**TG 54:2**

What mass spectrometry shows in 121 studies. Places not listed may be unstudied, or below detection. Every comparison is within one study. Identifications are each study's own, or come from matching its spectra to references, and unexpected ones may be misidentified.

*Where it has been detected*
- blood plasma (Homo sapiens)  20 studies
- liver (Mus musculus)  10 studies
- blood serum (Homo sapiens)  8 studies
- blood plasma (Mus musculus)  8 studies
- feces (Homo sapiens)  4 studies
- subcutaneous adipose tissue (Homo sapiens)  3 studies
- sciatic nerve (Mus musculus)  3 studies
- blood plasma (Rattus norvegicus)  3 studies
- breast cancer cell lines (Homo sapiens)  2 studies
- kidney cancer cell lines (Homo sapiens)  2 studies
- liver cancer cell lines (Homo sapiens)  2 studies
- prostate cancer cell lines (Homo sapiens)  2 studies
- stomach cancer cell lines (Homo sapiens)  2 studies
- thyroid cancer cells (Homo sapiens)  2 studies
- urinary tract cancer cells (Homo sapiens)  2 studies
- visceral adipose tissue (Homo sapiens)  2 studies
- urine (Homo sapiens)  2 studies
- Huh-7 Lok cells (Homo sapiens)  2 studies
- liver (Homo sapiens)  2 studies
- heart (Mus musculus)  2 studies
- cecal contents (Mus musculus)  2 studies
- peritoneal macrophages (Mus musculus)  2 studies
- bone marrow-derived macrophages (Mus musculus)  2 studies
- skeletal muscle (Mus musculus)  2 studies
- cerebral cortex (Mus musculus)  2 studies
- lung airways (Mus musculus)  2 studies
- blood serum (Mus musculus)  2 studies
- liver (Rattus norvegicus)  2 studies
- feces (microbial community with Homo sapiens)  2 studies
- eggs (Aedes albopictus)  1 study
- seed (Arabidopsis thaliana)  1 study
- blood plasma (Bos taurus)  1 study
- follicular fluid (Bos taurus)  1 study
- duodenum (Canis lupus familiaris)  1 study
- ileum (Canis lupus familiaris)  1 study
- blood plasma (Canis lupus familiaris)  1 study
- head (Drosophila melanogaster)  1 study
- autonomic ganglia cancer cell lines (Homo sapiens)  1 study
- biliary tract cancer cell lines (Homo sapiens)  1 study
- bone cancer cell lines (Homo sapiens)  1 study
- central nervous system cancer cell lines (Homo sapiens)  1 study
- endometrium cancer cell lines (Homo sapiens)  1 study
- haematopoietic and lymphoid cancer cell lines (Homo sapiens)  1 study
- large intestine cancer cell lines (Homo sapiens)  1 study
- lung cancer cell lines (Homo sapiens)  1 study
- esophagus cancer cell lines (Homo sapiens)  1 study
- ovary cancer cell lines (Homo sapiens)  1 study
- pancreas cancer cell lines (Homo sapiens)  1 study
- pleura cancer cell lines (Homo sapiens)  1 study
- salivary gland cancer cell lines (Homo sapiens)  1 study
- skin cancer cell lines (Homo sapiens)  1 study
- soft tissue cancer cell lines (Homo sapiens)  1 study
- upper aerodigestive tract cancer cell lines (Homo sapiens)  1 study
- MDA-MB-468 cells (Homo sapiens)  1 study
- adipocytes (Homo sapiens)  1 study
- dried blood spots (Homo sapiens)  1 study
- Huh7 cells (Homo sapiens)  1 study
- GSC 8-11 cells (Homo sapiens)  1 study
- pancreatic cyst fluid (Homo sapiens)  1 study
- skeletal muscle (Homo sapiens)  1 study
- muscle (Homo sapiens)  1 study
- cerebrospinal fluid (Homo sapiens)  1 study
- AML cell lines (Homo sapiens)  1 study
- B-cell ALL cell lines (Homo sapiens)  1 study
- B-cell lymphoma cell lines (Homo sapiens)  1 study
- CML cell lines (Homo sapiens)  1 study
- Ewing sarcoma cell lines (Homo sapiens)  1 study
- T-cell ALL cell lines (Homo sapiens)  1 study
- T-cell lymphoma cell lines (Homo sapiens)  1 study
- bile duct cancer cell lines (Homo sapiens)  1 study
- chondrosarcoma cell lines (Homo sapiens)  1 study
- colorectal cancer cell lines (Homo sapiens)  1 study
- endometrial cancer cell lines (Homo sapiens)  1 study
- esophageal cancer cell lines (Homo sapiens)  1 study
- giant cell tumor cells (Homo sapiens)  1 study
- glioma cells (Homo sapiens)  1 study
- other leukemia cell lines (Homo sapiens)  1 study
- NSCLC cell lines (Homo sapiens)  1 study
- small cell lung cancer cells (Homo sapiens)  1 study
- Burkitt lymphoma cell lines (Homo sapiens)  1 study
- diffuse large B-cell lymphoma cell lines (Homo sapiens)  1 study
- Hodgkin lymphoma cell lines (Homo sapiens)  1 study
- medulloblastoma cell lines (Homo sapiens)  1 study
- melanoma cell lines (Homo sapiens)  1 study
- mesothelioma cell lines (Homo sapiens)  1 study
- multiple myeloma cells (Homo sapiens)  1 study
- neuroblastoma cell lines (Homo sapiens)  1 study
- osteosarcoma cell lines (Homo sapiens)  1 study
- ovarian cancer cell lines (Homo sapiens)  1 study
- pancreatic cancer cell lines (Homo sapiens)  1 study
- soft tissue sarcoma cells (Homo sapiens)  1 study
- upper aerodigestive cancer cells (Homo sapiens)  1 study
- K562 cells (Homo sapiens)  1 study
- tongue (Homo sapiens)  1 study
- BT-549 cells (Homo sapiens)  1 study
- CD4+ T cells (Homo sapiens)  1 study
- breast milk (Homo sapiens)  1 study
- prostate (Homo sapiens)  1 study
- 22Rv1 cells (Homo sapiens)  1 study
- BE(2) cells (Homo sapiens)  1 study
- CHLA-122 cells (Homo sapiens)  1 study
- CHLA-15 cells (Homo sapiens)  1 study
- hepatocytes (Homo sapiens)  1 study
- HCT116 cells (Homo sapiens)  1 study
- brain organoids (Homo sapiens)  1 study
- intestinal lumen (Homo sapiens)  1 study
- stool (Homo sapiens)  1 study
- HEK293T cells (Homo sapiens)  1 study
- thyroid (Homo sapiens)  1 study
- hippocampus (Homo sapiens)  1 study
- frontal cortex (Homo sapiens)  1 study
- Hep3B cells (Homo sapiens)  1 study
- HT-1080 cells (Homo sapiens)  1 study
- A549 cells (Homo sapiens)  1 study
- juvenile whole animal (Metacarcinus magister)  1 study
- proximal small intestine (Mus musculus)  1 study
- distal small intestine (Mus musculus)  1 study
- dorsal root ganglion (Mus musculus)  1 study
- retina (Mus musculus)  1 study
- macrophages (Mus musculus)  1 study
- epididymal adipose tissue (Mus musculus)  1 study
- cecum (Mus musculus)  1 study
- cecum (Mus musculus with Bacteroides thetaiotaomicron)  1 study
- kidney (Mus musculus)  1 study
- blood serum (Mus musculus with Toxoplasma gondii)  1 study
- inguinal adipose tissue (Mus musculus)  1 study
- perigonadal adipose tissue (Mus musculus)  1 study
- heart ventricle (Mus musculus)  1 study
- MC38 tumor (Mus musculus)  1 study
- visceral adipose tissue (Mus musculus)  1 study
- feces (Mus musculus)  1 study
- CD4+ T cells (Mus musculus)  1 study
- portal vein plasma (Mus musculus)  1 study
- supraspinatus muscle (Rattus norvegicus)  1 study
- distal colon (Rattus norvegicus)  1 study
- colon (Rattus norvegicus)  1 study
- intestinal neoplasm (Rattus norvegicus)  1 study
- blood serum (Rattus norvegicus)  1 study
- gastrocnemius muscle (Rattus norvegicus)  1 study
- heart (Rattus norvegicus)  1 study
- kidney (Rattus norvegicus)  1 study
- lung (Rattus norvegicus)  1 study
- fruit (Solanum lycopersicum)  1 study

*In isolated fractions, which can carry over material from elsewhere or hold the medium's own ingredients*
- corpus luteum, lipid droplets (Bos taurus)  1 study
- culture medium (Homo sapiens)  1 study
- blood plasma, HDL (Homo sapiens)  1 study
- skeletal muscle, mitochondria (Homo sapiens)  1 study
- frontal cortex, extracellular vesicles (Homo sapiens)  1 study
- kidney cortex, mitochondria (Rattus norvegicus)  1 study
- cultured cells, culture medium (Veillonella parvula)  1 study

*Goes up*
- diabetic (type 1 diabetes) vs non-diabetic — plasma of 36-week-old non-obese diabetic (NOD) mice — 2.6x (n=30)
- monounsaturated fat diet (4 weeks) vs baseline — blood plasma from adult women — 1.6x (n=6)
- db/db diabetic vs db/m control — blood plasma of mice — 2x (n=5)
- diet reversal to 10% fat vs continued high-fat diet, both with streptozotocin, at 24 weeks — blood plasma of male C57BL/6 mice — 2x (n=9)
- high-fat diet with placebo vs chow diet — plasma of 129S1/SvImJ mice from Jackson Laboratory — 1.9x (n=4)
- NASH vs normal liver histology — blood plasma from adult patients undergoing surgery — 1.6x (n=20)
- 2 h after control fat meal vs fasting baseline — blood plasma of healthy adults in a meal-challenge crossover study — 2.5x (n=20)
- 2 h vs 0 h after a control-fat meal — blood plasma of healthy adult volunteers — 2.8x (n=20)
- 2 h vs 0 h after control fat meal — blood plasma of healthy adults — 2.9x (n=20)
- 2 h vs 0 h after a control fat meal — blood plasma of healthy adults — 2.3x (n=20)
- 2 h vs 0 h after control fat meal — blood plasma of healthy adult humans — 2.6x (n=20)
- after meal vs before meal, high-fat diet — blood plasma of rats fed a high-fat diet — 1.9x (n=10)
- high-fat diet vs low-fat control diet, before meal — blood plasma of rats fed a high-fat diet vs blood plasma of rats fed a low-fat control diet — 2.4x (n=10)
- high-fat diet vs low-fat control diet, after meal — blood plasma of rats fed a high-fat diet vs blood plasma of rats fed a low-fat control diet — 2.5x (n=10)
- streptozotocin-induced diabetes (16 weeks) vs non-diabetic vehicle — blood plasma of adult male FVB/NJ mice — 4.1x (n=6)
- diabetes vs non-diabetic controls — serum from older men — 1.9x (n=5)
- PTEN and TP53 knockout vs wild type, both 1 month old — human iPSC-derived brain organoids — 3x (n=5)
- PTEN, TP53, CDKN2A and CDKN2B knockout vs wild type, both 1 month old — human iPSC-derived brain organoids — 2.7x (n=5)
- PTEN and TP53 knockout vs wild type, both 4 months old — human iPSC-derived brain organoids — 4.2x (n=5)
- PTEN, TP53, CDKN2A and CDKN2B knockout vs wild type, both 4 months old — human iPSC-derived brain organoids — 3.1x (n=5)
- high-fat diet vs control diet, at 16 weeks — dorsal root ganglia of male C57BL/6 mice — 4.5x (n=10)
- high-fat diet vs control diet, at 24 weeks — dorsal root ganglia of male C57BL/6 mice — 4.2x (n=10)
- diabetes vs non-diabetic controls — dried blood spots from older men — 2.7x (n=5)
- vegan diet vs omnivore diet — stool of healthy adult volunteers — 3.1x (n=8)
- outer layer of 3D spheroid vs 2D monolayer — human HCT 116 colon carcinoma cells — 4.7x (n=4)
- infarct region 3 h after ischemia/reperfusion vs sham control — left ventricle heart tissue of mice — 5.8x (n=6)
- border region 3 h after ischemia/reperfusion vs sham control — left ventricle heart tissue of mice — 3.9x (n=6)
- oleic acid (24 h) vs basal medium, in PNPLA3(I148M) cells — human Hep3B cells expressing PNPLA3(I148M) — 1.5x (n=12)
- fatty acid-enriched medium vs untreated — cultured primary human hepatocytes — 3.3x (n=4)
- 1000 nM methotrexate (24 h) vs vehicle — human K562 cells — 2.6x (n=10)
- PFOA vs vehicle — liver of female humanized PPARa mice — 1.9x (n=6)
- PFOA vs vehicle — liver of male humanized PPARa mice — 3.3x (n=5)
- maternal high-fat diet vs maternal control diet, offspring on control diet — liver of adult male C57BL/6 mice — 5.4x (n=5)
- high-fat diet for mother and offspring vs control diet for both — liver of adult male C57BL/6 mice — 8.5x (n=4)
- prostate cancer vs adjacent benign tissue — prostate tissue from prostate cancer patients — 1.6x (n=48)
- db/db diabetic vs db/m control — sciatic nerve of mice — 1.9x (n=10)
- 60 days after rotator cuff tear vs before tear — left supraspinatus muscle of rats — 5.8x (n=5)
- high fat diet vs control diet — visceral adipose tissue of C57BL/6 mice bearing MC38 tumors — 4x (n=5)

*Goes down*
- high-fat diet vs control diet, at 16 weeks — blood plasma of male C57BL/6 mice — 3x (n=10)
- myriocin vs no myriocin, both on trans-unsaturated high-fat diet — blood plasma of Ldlr-/- mice fed a high-fat diet enriched in trans unsaturated fatty acids — 2.9x (n=10)
- alkylglycerol diet vs standard chow, in dilated cardiomyopathy — blood plasma of 26-week-old male mice — 1.7x (n=8)
- repeated closed-head impacts vs sham, 4 h after — serum of adult male and female Sprague-Dawley rats — 1.8x (n=11)
- fasted vs fed in TgL mice after tamoxifen — serum of adult mice — 2.2x (n=4)
- fish oil vs no fish oil, both with AOM — colon of rats — 2.1x (n=3)
- fish oil vs no fish oil, without tumor — distal colon of rats — 2.2x (n=3)
- diet reversal to 10% fat vs continued high-fat diet, at 24 weeks — dorsal root ganglia of male C57BL/6 mice — 2.8x (n=10)
- diet reversal to 10% fat vs continued high-fat diet, both with streptozotocin, at 24 weeks — dorsal root ganglia of male C57BL/6 mice — 3x (n=10)
- exclusive enteral nutrition diet vs omnivore diet — stool of healthy adult volunteers — 3.4x (n=10)
- dilated cardiomyopathy vs non-transgenic, both on standard chow — ventricles of 26-week-old female mice — 2x (n=8)
- alkylglycerol diet vs standard chow, in dilated cardiomyopathy — ventricles of 26-week-old female mice — 2.3x (n=7)
- alkylglycerol diet vs standard chow, in non-transgenic mice — ventricles of 26-week-old female mice — 2.9x (n=11)
- alkylglycerol diet vs standard chow, in dilated cardiomyopathy — ventricles of 26-week-old male mice — 2.3x (n=8)
- alkylglycerol diet vs standard chow, in non-transgenic mice — ventricles of 26-week-old male mice — 1.9x (n=7)
- macrophage Hif1a knockout vs wild type, maternal high-fat diet and control diet for offspring — liver of adult male C57BL/6 mice — 5.6x (n=5)

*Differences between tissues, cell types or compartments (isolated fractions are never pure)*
- bone marrow-derived macrophages vs resident peritoneal macrophages — Mus musculus — 3.4x lower (n=6)